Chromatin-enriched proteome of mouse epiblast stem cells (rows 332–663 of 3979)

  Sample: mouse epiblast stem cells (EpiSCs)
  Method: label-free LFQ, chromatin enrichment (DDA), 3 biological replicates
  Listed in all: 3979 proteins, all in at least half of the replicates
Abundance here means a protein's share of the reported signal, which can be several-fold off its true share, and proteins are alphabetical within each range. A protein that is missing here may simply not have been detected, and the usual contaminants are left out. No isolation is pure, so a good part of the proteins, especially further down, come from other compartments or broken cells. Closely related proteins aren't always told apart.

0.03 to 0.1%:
Gene	Protein name
Abce1	ATP-binding cassette sub-family E member 1
Actl6a	Actin-like protein 6A
Adnp	Activity-dependent neuroprotector homeobox protein
Ahnak2	AHNAK nucleoprotein 2
Ahsa1	Activator of 90 kDa heat shock protein ATPase homolog 1
Akap8	A-kinase anchor protein 8
Akr1b1	Aldo-keto reductase family 1 member B1
Alyref/Alyref2	THO complex subunit 4
Anxa2	Annexin A2
Ap2a2	AP-2 complex subunit alpha-2
Ap2b1	AP-2 complex subunit beta
Api5	Apoptosis inhibitor 5
Atp2a2	Sarcoplasmic/endoplasmic reticulum calcium ATPase 2
Atp5f1a	ATP synthase F(1) complex subunit alpha, mitochondrial
Atp5f1b	ATP synthase F(1) complex catalytic subunit beta, mitochondrial
Atrx	Transcriptional regulator ATRX
Atxn10	Ataxin-10
Bop1	Ribosome biogenesis protein BOP1
Brd4	Bromodomain-containing protein 4
Brix1	Ribosome biogenesis protein BRX1 homolog
Bub3	Mitotic checkpoint protein BUB3
Cacybp	Calcyclin-binding protein
Canx	Calnexin
Cbr1	Carbonyl reductase [NADPH] 1
Ccar1	Cell division cycle and apoptosis regulator protein 1
Ccar2	Cell cycle and apoptosis regulator protein 2
Cdc73	Parafibromin
Cdk1	Cyclin-dependent kinase 1
Cdk11b	Cyclin-dependent kinase 11B
Cfdp1	Craniofacial development protein 1
Cfl1	Cofilin-1
Chd8	Chromodomain-helicase-DNA-binding protein 8
Clic1	Chloride intracellular channel protein 1
Cnbp	CCHC-type zinc finger nucleic acid binding protein
Cnn2	Calponin-2
Copa	Coatomer subunit alpha
Cpsf2	Cleavage and polyadenylation specificity factor subunit 2
Cpsf3	Cleavage and polyadenylation specificity factor subunit 3
Csrp1	Cysteine and glycine-rich protein 1
Ctbp2	C-terminal-binding protein 2
Ctcf	Transcriptional repressor CTCF
Ctnnd1	Catenin delta-1
Ctr9	RNA polymerase-associated protein CTR9 homolog
Dars1	Aspartate--tRNA ligase, cytoplasmic
Ddx24	ATP-dependent RNA helicase DDX24
Ddx39b	Spliceosome RNA helicase Ddx39b
Ddx42	ATP-dependent RNA helicase DDX42
Ddx54	ATP-dependent RNA helicase DDX54
Ddx56	Probable ATP-dependent RNA helicase DDX56
Dhx38	Pre-mRNA-splicing factor ATP-dependent RNA helicase PRP16
Dnaja1	DnaJ homolog subfamily A member 1
Dnaja2	DnaJ homolog subfamily A member 2
Dnajc8	DnaJ homolog subfamily C member 8
Dnmt3a	DNA (cytosine-5)-methyltransferase 3A
Dnmt3b	DNA (cytosine-5)-methyltransferase 3B
Dsp	Desmoplakin
Dstn	Destrin
Dynll1	Dynein light chain 1, cytoplasmic
E9QJY4	
Eef1d	Elongation factor 1-delta
Eef1g	Elongation factor 1-gamma
Eif3c	Eukaryotic translation initiation factor 3 subunit C
Eif4g1	Eukaryotic translation initiation factor 4 gamma 1
Ewsr1	RNA-binding protein EWS
Exosc10	Exosome complex component 10
Fam98b	Protein FAM98B
Fdps	Farnesyl pyrophosphate synthase
Fscn1	Fascin
Ftsj3	pre-rRNA 2'-O-ribose RNA methyltransferase FTSJ3
Fubp3	Far upstream element (FUSE) binding protein 3
Galk1	Galactokinase
Gatad2a	Transcriptional repressor p66 alpha
Gatad2b	Transcriptional repressor p66-beta
Gcn1	Stalled ribosome sensor GCN1
Gdi2	Rab GDP dissociation inhibitor beta
Glrx3	Glutaredoxin-3
Golgb1	Golgin B1
Hat1	Histone acetyltransferase type B catalytic subunit
Hdlbp	Vigilin
Herc2	E3 ubiquitin-protein ligase HERC2
Hmga1	High mobility group protein HMG-I/HMG-Y
Hnrnpul1	Heterogeneous nuclear ribonucleoprotein U-like protein 1
Hsp90b1	Endoplasmin
Hspa9	Stress-70 protein, mitochondrial
Hsph1	Heat shock protein 105 kDa
Huwe1	E3 ubiquitin-protein ligase HUWE1
Iars1	Isoleucine--tRNA ligase, cytoplasmic
Ilf2	Interleukin enhancer-binding factor 2
Impdh2	Inosine-5'-monophosphate dehydrogenase 2
Ipo7	Importin-7
Irf2bpl	Probable E3 ubiquitin-protein ligase IRF2BPL
Kdm1a	Lysine-specific histone demethylase 1A
Khdrbs1	KH domain-containing, RNA-binding, signal transduction-associated protein 1
Kif20a	Kinesin-like protein KIF20A
Kif4	Chromosome-associated kinesin KIF4
Kif5b	Kinesin-1 heavy chain
Kifc5b	Kinesin-like protein
Kpna2	Importin subunit alpha-1
L1td1	LINE-1 type transposase domain-containing protein 1
Las1l	Ribosomal biogenesis protein LAS1L
Lasp1	LIM and SH3 domain protein 1
Ldha	L-lactate dehydrogenase A chain
Lig3	DNA ligase 3
Luc7l	Putative RNA-binding protein Luc7-like 1
Luc7l3	Luc7-like protein 3
Lyar	Cell growth-regulating nucleolar protein
Macroh2a2	Core histone macro-H2A.2
Mad1l1	Mitotic spindle assembly checkpoint protein MAD1
Mdc1	Mediator of DNA damage checkpoint protein 1
Mif	Macrophage migration inhibitory factor
Msn	Moesin
Mta1	Metastasis associated 1
Mta2	Metastasis-associated protein MTA2
Nacc1	Nucleus accumbens-associated protein 1
Nap1l1	Nucleosome assembly protein 1-like 1
Nars1	Asparagine--tRNA ligase, cytoplasmic
Ncapd2	Condensin complex subunit 1
Ncbp1	Nuclear cap-binding protein subunit 1
Nedd4	E3 ubiquitin-protein ligase NEDD4
Nifk	MKI67 FHA domain-interacting nucleolar phosphoprotein
Noc2l	Nucleolar complex protein 2 homolog
Nol6	Nucleolar protein 6
Nop14	Nucleolar protein 14
Nploc4	Nuclear protein localization protein 4 homolog
Npm3	Nucleoplasmin-3
Nsd1	Histone-lysine N-methyltransferase, H3 lysine-36 specific
Nup107	Nuclear pore complex protein Nup107
Nup160	Nuclear pore complex protein Nup160
Nup188	Nucleoporin NUP188
Nup214	Nuclear pore complex protein Nup214
Nup50	Nuclear pore complex protein Nup50
Nxf1	Nuclear RNA export factor 1
Ogt	UDP-N-acetylglucosamine--peptide N-acetylglucosaminyltransferase 110 kDa subunit
Pa2g4	Proliferation-associated protein 2G4
Pawr	PRKC apoptosis WT1 regulator protein
Pbrm1	Protein polybromo-1
Pdia3	Protein disulfide-isomerase A3
Pdlim7	PDZ and LIM domain protein 7
Pds5b	Sister chromatid cohesion protein PDS5 homolog B
Pebp1	Phosphatidylethanolamine-binding protein 1
Pfkl	ATP-dependent 6-phosphofructokinase, liver type
Pgd	6-phosphogluconate dehydrogenase, decarboxylating
Phip	PH-interacting protein
Plaa	Phospholipase A-2-activating protein
Plrg1	Pleiotropic regulator 1
Pold1	DNA polymerase delta catalytic subunit
Poldip3	Polymerase delta-interacting protein 3
Polr2b	DNA-directed RNA polymerase II subunit RPB2
Ppid	Peptidyl-prolyl cis-trans isomerase D
Ppp1r12a	Protein phosphatase 1 regulatory subunit 12A
Ppwd1	Peptidylprolyl isomerase domain and WD repeat-containing protein 1
Prdx2	Peroxiredoxin-2
Prpf3	U4/U6 small nuclear ribonucleoprotein Prp3
Prpf31	U4/U6 small nuclear ribonucleoprotein Prp31
Prpf38a	Pre-mRNA-splicing factor 38A
Prpf4	U4/U6 small nuclear ribonucleoprotein Prp4
Psmd2	26S proteasome non-ATPase regulatory subunit 2
Ptges3	Prostaglandin E synthase 3
Rack1	Small ribosomal subunit protein RACK1
Rad50	DNA repair protein RAD50
Rangap1	Ran GTPase-activating protein 1
Raver1	Ribonucleoprotein PTB-binding 1
Rbbp4	Histone-binding protein RBBP4
Rbm17	Splicing factor 45
Rbm25	RNA-binding protein 25
Rbm26	RNA-binding protein 26
Rbm28	RNA-binding protein 28
Rbm34	RNA-binding protein 34
Rcc1	Regulator of chromosome condensation
Rexo4	RNA exonuclease 4
Rfc3	Replication factor C subunit 3
Rnps1	RNA-binding protein with serine-rich domain 1
Rpa1	Replication protein A 70 kDa DNA-binding subunit
Rpl11	Large ribosomal subunit protein uL5
Rpl13	Large ribosomal subunit protein eL13
Rpl14	Large ribosomal subunit protein eL14
Rpl15	Large ribosomal subunit protein eL15
Rpl18	Large ribosomal subunit protein eL18
Rpl18a	Large ribosomal subunit protein eL20
Rpl23	Large ribosomal subunit protein uL14
Rpl23a	Large ribosomal subunit protein uL23
Rpl27	Large ribosomal subunit protein eL27
Rpl27a	Large ribosomal subunit protein uL15
Rpl8	Large ribosomal subunit protein uL2
Rps14	Small ribosomal subunit protein uS11
Rps16	Small ribosomal subunit protein uS9
Rps18	Small ribosomal subunit protein uS13
Rps2	Small ribosomal subunit protein uS5
Rps4x	Small ribosomal subunit protein eS4
Rps5	Small ribosomal subunit protein uS7
Rps6	Small ribosomal subunit protein eS6
Rpsa	Small ribosomal subunit protein uS2
Rtcb	RNA-splicing ligase RtcB homolog
Sae1	SUMO-activating enzyme subunit 1
Safb	Scaffold attachment factor B1
Safb2	Scaffold attachment factor B2
Sap18	Histone deacetylase complex subunit SAP18
Sart3	Spliceosome associated factor 3, U4/U6 recycling protein
Serpinh1	Serpin H1
Sf3a3	Splicing factor 3A subunit 3
Sfn	14-3-3 protein sigma
Sin3a	Paired amphipathic helix protein Sin3a
Skt	Sickle tail protein
Slc25a5	ADP/ATP translocase 2
Smarcd1	SWI/SNF-related matrix-associated actin-dependent regulator of chromatin subfamily D member 1
Snd1	Staphylococcal nuclease domain-containing protein 1
Snrpd2	Small nuclear ribonucleoprotein Sm D2
Snu13	NHP2-like protein 1
Srrm1	Serine/arginine repetitive matrix protein 1
Srsf10	Serine/arginine-rich splicing factor 10
Srsf5	Serine/arginine-rich splicing factor 5
St13	Hsc70-interacting protein
Sub1	Activated RNA polymerase II transcriptional coactivator p15
Sumo2	Small ubiquitin-related modifier 2
Tbl3	Transducin beta-like protein 3
Tcea1	Transcription elongation factor A protein 1
Tex10	Testis-expressed protein 10
Tp53bp1	TP53-binding protein 1
Tpm3	Tropomyosin alpha-3 chain
Tpx2	Targeting protein for Xklp2
Trim33	E3 ubiquitin-protein ligase TRIM33
Trip12	E3 ubiquitin-protein ligase TRIP12
Trrap	Transformation/transcription domain-associated protein
Uba2	SUMO-activating enzyme subunit 2
Upf1	Regulator of nonsense transcripts 1
Urb1	Nucleolar pre-ribosomal-associated protein 1
Usp9x	Ubiquitin carboxyl-terminal hydrolase 9X
Vars1	Valine--tRNA ligase
Wapl	Wings apart-like protein homolog
Wbp11	WW domain-binding protein 11
Wdhd1	WD repeat and HMG-box DNA-binding protein 1
Wdr3	WD repeat-containing protein 3
Wdr36	WD repeat domain 36
Wdr43	WD repeat-containing protein 43
Wdr46	WD repeat-containing protein 46
Wdr5	WD repeat-containing protein 5
Xpo7	Exportin-7
Xrcc5	X-ray repair cross-complementing protein 5
Xrn2	5'-3' exoribonuclease 2
Ylpm1	YLP motif-containing protein 1
Ywhag	14-3-3 protein gamma
Ywhaq	14-3-3 protein theta
Zc3h14	Zinc finger CCCH domain-containing protein 14
Zc3h18	Zinc finger CCCH domain-containing protein 18
Zfr	Zinc finger RNA-binding protein
Zmym4	Zinc finger MYM-type protein 4
Zmynd8	Zinc finger, MYND-type containing 8
Znf512	Zinc finger protein 512
Znf638	Zinc finger protein 638

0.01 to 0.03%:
Gene	Name
Adh5	Alcohol dehydrogenase class-3
Aqr	RNA helicase aquarius
Arhgdia	Rho GDP-dissociation inhibitor 1
Brd2	Bromodomain-containing protein 2
Cnot1	CCR4-NOT transcription complex subunit 1
Copb1	Coatomer subunit beta
Cpsf1	Cleavage and polyadenylation specificity factor subunit 1
Crnkl1	Crooked neck-like protein 1
Cstf3	Cleavage stimulation factor subunit 3
Ctc1	CST complex subunit CTC1
Ctnnbl1	Beta-catenin-like protein 1
Dazap1	DAZ-associated protein 1
Dhx8	ATP-dependent RNA helicase DHX8
Dido1	Death-inducer obliterator 1
Dnajc7	DnaJ homolog subfamily C member 7
Dnttip2	Deoxynucleotidyltransferase terminal-interacting protein 2
Dpysl2	Dihydropyrimidinase-related protein 2
Ecpas	Proteasome adapter and scaffold protein ECM29
Eif2s2	Eukaryotic translation initiation factor 2 subunit 2
Eif2s3x	Eukaryotic translation initiation factor 2 subunit 3, X-linked
Fen1	Flap endonuclease 1
Glyr1	Cytokine-like nuclear factor N-PAC
Gstp1	Glutathione S-transferase P 1
Gtf3c1	General transcription factor 3C polypeptide 1
Hdac2	Histone deacetylase 2
Hmgb3	High mobility group protein B3
Igf2bp3	Insulin-like growth factor 2 mRNA-binding protein 3
Jup	Junction plakoglobin
Kat7	Histone acetyltransferase KAT7
Kif23	Kinesin-like protein KIF23
Lin28a	Protein lin-28 homolog A
Lrp2	Low-density lipoprotein receptor-related protein 2
Morc3	MORC family CW-type zinc finger protein 3
Mphosph10	U3 small nucleolar ribonucleoprotein protein MPP10
Mrto4	mRNA turnover protein 4 homolog
Nipbl	Nipped-B-like protein
Nme2	Nucleoside diphosphate kinase B
Nol10	Nucleolar protein 10
Nol9	Polynucleotide 5'-hydroxyl-kinase NOL9
Nudc	Nuclear migration protein nudC
Nup85	Nuclear pore complex protein Nup85
Orc1	Origin recognition complex subunit 1
Paics	Bifunctional phosphoribosylaminoimidazole carboxylase/phosphoribosylaminoimidazole succinocarboxamide synthetase
Pcm1	Pericentriolar material 1 protein
Pdcd6ip	Programmed cell death 6-interacting protein
Pdlim1	PDZ and LIM domain protein 1
Peg3	Paternally-expressed gene 3 protein
Pgam1	Phosphoglycerate mutase 1
Pogz	Pogo transposable element with ZNF domain
Pola1	DNA polymerase alpha catalytic subunit
Ppm1g	Protein phosphatase 1G
Psat1	Phosphoserine aminotransferase
Ptma	Prothymosin alpha
Rars1	Arginine--tRNA ligase, cytoplasmic
Rbm10	RNA-binding protein 10
Rbm12	RNA-binding protein 12
Rpf2	Ribosome production factor 2 homolog
Rpl17	Large ribosomal subunit protein uL22
Rpl24	Large ribosomal subunit protein eL24
Rpl9	Large ribosomal subunit protein uL6
Rps13	Small ribosomal subunit protein uS15
Rsf1	Remodeling and spacing factor 1
Sec31a	Protein transport protein Sec31A
Smarcad1	SWI/SNF-related matrix-associated actin-dependent regulator of chromatin subfamily A containing DEAD/H box 1
Snrnp40	U5 small nuclear ribonucleoprotein 40 kDa protein
Snrpa	U1 small nuclear ribonucleoprotein A
Thbs1	Thrombospondin-1
Tomm34	Mitochondrial import receptor subunit TOM34
Tpm4	Tropomyosin alpha-4 chain
Ttn	Titin
Ubr4	E3 ubiquitin-protein ligase UBR4
Ubr5	E3 ubiquitin-protein ligase UBR5
Usp48	Ubiquitin carboxyl-terminal hydrolase 48
Usp5	Ubiquitin carboxyl-terminal hydrolase 5
Utp15	U3 small nucleolar RNA-associated protein 15 homolog
Utp18	U3 small nucleolar RNA-associated protein 18 homolog
Wdr18	WD repeat-containing protein 18
Wdr33	pre-mRNA 3' end processing protein WDR33
Xrcc6	X-ray repair cross-complementing protein 6
Zc3h11a	Zinc finger CCCH domain-containing protein 11A
Zdbf2	DBF4-type zinc finger-containing protein 2 homolog
Zmym2	Zinc finger MYM-type protein 2
Znf462	Zinc finger protein 462